Title: SEPT11, Septin-11, Homo sapiens

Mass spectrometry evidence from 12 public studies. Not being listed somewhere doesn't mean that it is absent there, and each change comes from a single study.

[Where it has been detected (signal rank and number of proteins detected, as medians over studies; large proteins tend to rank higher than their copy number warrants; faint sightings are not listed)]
prefrontal cortex	no. 100 of 8500 (1 study)
coronary artery smooth muscle cells	no. 240 of 3600 (2 studies, 210 to 280)
retina	no. 500 of 2100 (1 study)
LM2 cells	no. 1100 of 7400 (1 study)
monocyte-derived mature dendritic cells (Homo sapiens with Human alphaherpesvirus 2)	no. 910 of 3900 (1 study)
mature monocyte-derived dendritic cells (Homo sapiens with human herpesvirus 2)	no. 1000 of 3800 (1 study)
monocyte-derived mature dendritic cells (Homo sapiens with Human alphaherpesvirus 1)	no. 1100 of 3900 (1 study)
monocyte-derived mature dendritic cells	no. 1100 of 3900 (1 study)
osteoblasts	no. 2000 of 7100 (1 study)
mature monocyte-derived dendritic cells	no. 1600 of 3800 (1 study)
OKF6/TERT1 cells	no. 1800 of 4100 (1 study)
mature monocyte-derived dendritic cells (Homo sapiens with human herpesvirus 1)	no. 1800 of 3800 (1 study)
bone marrow mesenchymal stem cells	no. 2500 of 7100 (1 study)
osteosarcoma cells	no. 2900 of 7100 (1 study)
giant cell tumor of bone cells	no. 3200 of 7000 (1 study)

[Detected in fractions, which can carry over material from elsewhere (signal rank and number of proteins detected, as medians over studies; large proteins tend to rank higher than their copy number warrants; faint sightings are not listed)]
fetal cortex cerebroids, cellular CHAPS-soluble fraction	no. 120 of 2700 (1 study)
fetal cortex cerebroids, soluble ECM fraction	no. 150 of 2800 (1 study)
retina, extracellular vesicles	no. 220 of 1300 (1 study)
fetal cortex cerebroids, insoluble extracellular matrix fraction	no. 430 of 2500 (1 study)
cingulate gyrus, sarkosyl-insoluble fraction	no. 290 of 1100 (1 study)

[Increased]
day 4 of differentiation vs day 0 iPSCs — human Ff-I01 iPSCs differentiated into hepatocyte-like cells in 2D culture — 1.4× (n=2)
day 11 of differentiation vs day 0 iPSCs — human Ff-I01 iPSCs differentiated into hepatocyte-like cells in 2D culture — 1.9× (n=3)
day 13 of differentiation vs day 0 iPSCs — human Ff-I01 iPSCs differentiated into hepatocyte-like cells in 2D culture — 1.9× (n=3)
day 17 of differentiation vs day 0 iPSCs — human Ff-I01 iPSCs differentiated into hepatocyte-like cells in 2D culture — 3.1× (n=2)
day 21 of differentiation vs day 0 iPSCs — human Ff-I01 iPSCs differentiated into hepatocyte-like cells in 2D culture — 3.1× (n=3)

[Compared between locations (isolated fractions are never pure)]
nucleus vs cytosol, resting cells — Homo sapiens CD4+ T cells — 5.6× lower (n=3)
membrane/organelle fraction vs cytosol, resting cells — Homo sapiens CD4+ T cells — 3.6× lower (n=3)